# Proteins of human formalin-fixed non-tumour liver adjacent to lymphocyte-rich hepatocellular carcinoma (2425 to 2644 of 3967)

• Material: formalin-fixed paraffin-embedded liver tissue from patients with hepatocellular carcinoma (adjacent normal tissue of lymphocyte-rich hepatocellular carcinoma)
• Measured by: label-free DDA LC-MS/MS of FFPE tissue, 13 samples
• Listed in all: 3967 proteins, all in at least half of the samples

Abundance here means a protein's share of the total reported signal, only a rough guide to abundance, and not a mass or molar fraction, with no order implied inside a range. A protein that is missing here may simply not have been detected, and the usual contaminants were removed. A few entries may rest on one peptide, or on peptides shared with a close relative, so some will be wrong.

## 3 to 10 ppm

| Symbol | Name |
| --- | --- |
| ABCB10 | ATP-binding cassette sub-family B member 10, mitochondrial |
| ABCF3 | ATP-binding cassette sub-family F member 3 |
| ACAD10 | Acyl-CoA dehydrogenase family member 10 |
| ACSM1 | Acyl-coenzyme A synthetase ACSM1, mitochondrial |
| ACY3 | N-acyl-aromatic-L-amino acid amidohydrolase (carboxylate-forming) |
| AKAP8 | A-kinase anchor protein 8 |
| AP3D1 | AP-3 complex subunit delta-1 |
| APOL3 | Apolipoprotein L3 |
| APOM | Apolipoprotein M |
| ARGLU1 | Arginine and glutamate-rich protein 1 |
| ARL6IP5 | PRA1 family protein 3 |
| ASMTL | Probable bifunctional dTTP/UTP pyrophosphatase/methyltransferase protein |
| ATG3 | Ubiquitin-like-conjugating enzyme ATG3 |
| ATP13A1 | Endoplasmic reticulum transmembrane helix translocase |
| ATP5MJ | ATP synthase F(0) complex subunit j, mitochondrial |
| BACC1 | BPTF-associated chromatin complex component 1 |
| BAG3 | BAG family molecular chaperone regulator 3 |
| BAX | Apoptosis regulator BAX |
| BCL2L1 | Bcl-2-like protein 1 |
| CARM1 | Histone-arginine methyltransferase CARM1 |
| CASP6 | Caspase-6 |
| CAVIN2 | Caveolae-associated protein 2 |
| CAVIN3 | Caveolae-associated protein 3 |
| CC2D1A | Coiled-coil and C2 domain-containing protein 1A |
| CCDC51 | Mitochondrial potassium channel |
| CDC5L | Cell division cycle 5-like protein |
| CDC73 | Parafibromin |
| CEACAM1 | Cell adhesion molecule CEACAM1 |
| CEACAM6 | Cell adhesion molecule CEACAM6 |
| CELF2 | CUGBP Elav-like family member 2 |
| CHERP | Calcium homeostasis endoplasmic reticulum protein |
| CIDEB | Lipid transferase CIDEB |
| CLIC2 | Chloride intracellular channel protein 2 |
| CLIC4 | Chloride intracellular channel protein 4 |
| CNN3 | Calponin-3 |
| COMMD9 | COMM domain-containing protein 9 |
| COPS5 | COP9 signalosome complex subunit 5 |
| COPS7A | COP9 signalosome complex subunit 7a |
| COPZ1 | Coatomer subunit zeta-1 |
| CPSF1 | Cleavage and polyadenylation specificity factor subunit 1 |
| CREG1 | Protein CREG1 |
| CRIP2 | Cysteine-rich protein 2 |
| CROT | Peroxisomal carnitine O-octanoyltransferase |
| CSTF1 | Cleavage stimulation factor subunit 1 |
| CTPS2 | CTP synthase 2 |
| CUL1 | Cullin-1 |
| CYP3A7 | Cytochrome P450 3A7 |
| DCTD | Deoxycytidylate deaminase |
| DFFA | DNA fragmentation factor subunit alpha |
| DGUOK | Deoxyguanosine kinase, mitochondrial |
| DHRS13 | Dehydrogenase/reductase SDR family member 13 |
| DHX30 | ATP-dependent RNA helicase DHX30 |
| DLG1 | Disks large homolog 1 |
| DOCK8 | Dedicator of cytokinesis protein 8 |
| DOK2 | Docking protein 2 |
| DRAP1 | Dr1-associated corepressor |
| DTD1 | D-aminoacyl-tRNA deacylase 1 |
| EARS2 | Nondiscriminating glutamyl-tRNA synthetase EARS2, mitochondrial |
| EBNA1BP2 | Probable rRNA-processing protein EBP2 |
| EFHD1 | EF-hand domain-containing protein D1 |
| EIF2B2 | Translation initiation factor eIF2B subunit beta |
| EIF5B | Eukaryotic translation initiation factor 5B |
| ENDOG | Endonuclease G, mitochondrial |
| EVA1A | Protein eva-1 homolog A |
| EXOC4 | Exocyst complex component 4 |
| FAF2 | FAS-associated factor 2 |
| FAM107B | Protein FAM107B |
| FAM210B | Protein FAM210B, mitochondrial |
| FCGR3A | Low affinity immunoglobulin gamma Fc region receptor III-A |
| FCN3 | Ficolin-3 |
| FDFT1 | Squalene synthase |
| FLII | Protein flightless-1 homolog |
| FLOT1 | Flotillin-1 |
| FNDC3B | Fibronectin type III domain-containing protein 3B |
| GALNS | N-acetylgalactosamine-6-sulfatase |
| GCLM | Glutamate--cysteine ligase regulatory subunit |
| GHDC | GH3 domain-containing protein |
| GMPR2 | GMP reductase 2 |
| GNA13 | Guanine nucleotide-binding protein subunit alpha-13 |
| GOLM1 | Golgi membrane protein 1 |
| GPR89B | Golgi pH regulator B |
| GSPT1 | Eukaryotic peptide chain release factor GTP-binding subunit ERF3A |
| GZMK | Granzyme K |
| HBS1L | HBS1-like protein |
| HDGFL2 | Hepatoma-derived growth factor-related protein 2 |
| HLA-F | HLA class I histocompatibility antigen, alpha chain F |
| HMOX2 | Heme oxygenase 2 |
| HNRNPH2 | Heterogeneous nuclear ribonucleoprotein H2 |
| HYI | Putative hydroxypyruvate isomerase |
| IDE | Insulin-degrading enzyme |
| IDUA | Alpha-L-iduronidase |
| IFIT1 | Antiviral innate immune response effector IFIT1 |
| IGF2BP1 | Insulin-like growth factor 2 mRNA-binding protein 1 |
| IGHV1-69 | Immunoglobulin heavy variable 1-69 |
| IGHV2-70D | Immunoglobulin heavy variable 2-70D |
| IGHV3-49 | Immunoglobulin heavy variable 3-49 |
| IL4I1 | L-amino-acid oxidase |
| IMPA1 | Inositol monophosphatase 1 |
| IMPACT | Protein IMPACT |
| IPO7 | Importin-7 |
| ISG15 | Ubiquitin-like protein ISG15 |
| ISG20 | Interferon-stimulated gene 20 kDa protein |
| ITGA5 | Integrin alpha-5 |
| ITGA9 | Integrin alpha-9 |
| ITIH5 | Inter-alpha-trypsin inhibitor heavy chain H5 |
| ITPA | Inosine triphosphate pyrophosphatase |
| JPT2 | Jupiter microtubule associated homolog 2 |
| KLC4 | Kinesin light chain 4 |
| KPNA3 | Importin subunit alpha-4 |
| KYAT3 | Kynurenine--oxoglutarate transaminase 3 |
| LAMTOR2 | Ragulator complex protein LAMTOR2 |
| LAMTOR3 | Ragulator complex protein LAMTOR3 |
| LIMS1 | LIM and senescent cell antigen-like-containing domain protein 1 |
| LSM8 | U6 snRNA-associated Sm-like protein LSm8 |
| M6PR | Cation-dependent mannose-6-phosphate receptor |
| MAGEA4 | Melanoma-associated antigen 4 |
| MAPKAPK2 | MAP kinase-activated protein kinase 2 |
| MDP1 | Magnesium-dependent phosphatase 1 |
| MGAT1 | Alpha-1,3-mannosyl-glycoprotein 2-beta-N-acetylglucosaminyltransferase |
| MIPEP | Mitochondrial intermediate peptidase |
| MRPL12 | Large ribosomal subunit protein bL12m |
| MRPL15 | Large ribosomal subunit protein uL15m |
| MRPL16 | Large ribosomal subunit protein uL16m |
| MRPL43 | Large ribosomal subunit protein mL43 |
| MRPL46 | Large ribosomal subunit protein mL46 |
| MRPS33 | Small ribosomal subunit protein mS33 |
| MRPS5 | Small ribosomal subunit protein uS5m |
| MYADM | Myeloid-associated differentiation marker |
| MYBBP1A | Myb-binding protein 1A |
| NAP1L4 | Nucleosome assembly protein 1-like 4 |
| NAPG | Gamma-soluble NSF attachment protein |
| NASP | Nuclear autoantigenic sperm protein |
| NAT10 | RNA cytidine acetyltransferase |
| NAT2 | Arylamine N-acetyltransferase 2 |
| NDUFA11 | NADH dehydrogenase [ubiquinone] 1 alpha subcomplex subunit 11 |
| NGDN | Neuroguidin |
| NT5DC1 | 5'-nucleotidase domain-containing protein 1 |
| NUDT12 | NAD-capped RNA hydrolase NUDT12 |
| NUMA1 | Nuclear mitotic apparatus protein 1 |
| NUP98 | Nuclear pore complex protein Nup98-Nup96 |
| OLFML1 | Olfactomedin-like protein 1 |
| OLFML3 | Olfactomedin-like protein 3 |
| PABPC4L | Polyadenylate-binding protein 4-like |
| PAFAH1B1 | Platelet-activating factor acetylhydrolase IB subunit beta |
| PAFAH1B2 | Platelet-activating factor acetylhydrolase IB subunit alpha2 |
| PAFAH1B3 | Platelet-activating factor acetylhydrolase IB subunit alpha1 |
| PAPOLA | Poly(A) polymerase alpha |
| PARP12 | Protein mono-ADP-ribosyltransferase PARP12 |
| PBDC1 | Protein PBDC1 |
| PCYT1B | Choline-phosphate cytidylyltransferase B |
| PDS5B | Sister chromatid cohesion protein PDS5 homolog B |
| PEF1 | Peflin |
| PELP1 | Proline-, glutamic acid- and leucine-rich protein 1 |
| PFKP | ATP-dependent 6-phosphofructokinase, platelet type |
| PFN2 | Profilin-2 |
| PGP | Glycerol-3-phosphate phosphatase |
| PIN1 | Peptidyl-prolyl cis-trans isomerase NIMA-interacting 1 |
| PLCG2 | 1-phosphatidylinositol 4,5-bisphosphate phosphodiesterase gamma-2 |
| PLIN2 | Perilipin-2 |
| PLRG1 | Pleiotropic regulator 1 |
| POSTN | Periostin |
| PPM1B | Protein phosphatase 1B |
| PPP1CB | Serine/threonine-protein phosphatase PP1-beta catalytic subunit |
| PPP4C | Serine/threonine-protein phosphatase 4 catalytic subunit |
| PRCP | Lysosomal Pro-X carboxypeptidase |
| PREB | Guanine nucleotide-exchange factor SEC12 |
| PRKAB2 | 5'-AMP-activated protein kinase subunit beta-2 |
| PRPF3 | U4/U6 small nuclear ribonucleoprotein Prp3 |
| PSMB11 | Proteasome subunit beta type-11 |
| PURB | Transcriptional regulator protein Pur-beta |
| PXMP4 | Peroxisomal membrane protein 4 |
| RAB20 | Ras-related protein Rab-20 |
| RAB4A | Ras-related protein Rab-4A |
| RAB5B | Ras-related protein Rab-5B |
| RAB9A | Ras-related protein Rab-9A |
| RAD21 | Double-strand-break repair protein rad21 homolog |
| RAE1 | mRNA export factor RAE1 |
| RALB | Ras-related protein Ral-B |
| RANGAP1 | Ran GTPase-activating protein 1 |
| RBBP9 | Serine hydrolase RBBP9 |
| RBM3 | RNA-binding protein 3 |
| RDH10 | Retinol dehydrogenase 10 |
| RPA2 | Replication protein A 32 kDa subunit |
| RRAGB | Ras-related GTP-binding protein B |
| SCAF8 | SR-related and CTD-associated factor 8 |
| SCO2 | Protein SCO2 homolog, mitochondrial |
| SDCBP2 | Syntenin-2 |
| SERPINA4 | Kallistatin |
| SHC1 | SHC-transforming protein 1 |
| SLC25A16 | Solute carrier family 25 member 16 |
| SLCO1B1 | Solute carrier organic anion transporter family member 1B1 |
| SMCHD1 | Structural maintenance of chromosomes flexible hinge domain-containing protein 1 |
| SMNDC1 | Survival of motor neuron-related-splicing factor 30 |
| SNCA | Alpha-synuclein |
| SNF8 | Vacuolar-sorting protein SNF8 |
| SNRPC | U1 small nuclear ribonucleoprotein C |
| SNX12 | Sorting nexin-12 |
| SNX4 | Sorting nexin-4 |
| SNX9 | Sorting nexin-9 |
| TAP2 | Antigen peptide transporter 2 |
| TATDN3 | Deoxyribonuclease TATDN3 |
| TBCD | Tubulin-specific chaperone D |
| TIMM9 | Mitochondrial import inner membrane translocase subunit Tim9 |
| TMED1 | Transmembrane emp24 domain-containing protein 1 |
| TMEM120A | Transmembrane protein 120A |
| TMEM192 | Transmembrane protein 192 |
| TRNT1 | CCA tRNA nucleotidyltransferase 1, mitochondrial |
| TUBA3E | Tubulin alpha-3E chain |
| TUBB8 | Tubulin beta-8 chain |
| TXN2 | Thioredoxin, mitochondrial |
| UBA6 | Ubiquitin-like modifier-activating enzyme 6 |
| UBE2Z | Ubiquitin-conjugating enzyme E2 Z |
| VPS45 | Vacuolar protein sorting-associated protein 45 |
| VWA5A | von Willebrand factor A domain-containing protein 5A |
| WDR18 | WD repeat-containing protein 18 |
| XPOT | Exportin-T |
| YKT6 | Synaptobrevin homolog YKT6 |
| ZBTB8OS | Protein archease |
| ZC3HAV1 | Zinc finger CCCH-type antiviral protein 1 |
| ZNF207 | BUB3-interacting and GLEBS motif-containing protein ZNF207 |